== ugt-61, UDP-glucuronosyltransferase, Caenorhabditis elegans ==

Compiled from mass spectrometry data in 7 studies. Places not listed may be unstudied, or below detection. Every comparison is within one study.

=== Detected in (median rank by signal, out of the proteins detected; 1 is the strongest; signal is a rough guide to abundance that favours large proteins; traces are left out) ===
- whole body [rank 1700 of 3200 (2 studies, 410 to 3000)]
- whole organism [rank 2000 of 3800 (1 study)]
- young adult [rank 3000 of 5200 (2 studies, 2400 to 3500)]

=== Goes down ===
- whole L1 larvae of Caenorhabditis elegans (wild type N2) | UV-B (60 mJ/cm2, 6 h) vs mock treatment | 2-fold (n=5)
- whole L1 larvae of Caenorhabditis elegans lin-52(n771) mutants | UV-B (60 mJ/cm2, 6 h) vs mock treatment | 2-fold (n=5)
- whole wild-type Caenorhabditis elegans nematodes | urolithin A vs untreated | 1.6-fold (n=3)
- whole adult Caenorhabditis elegans worms fed E. coli HT115 | ncl-1 RNAi vs control RNAi at adult day 6 | 2.3-fold (n=5)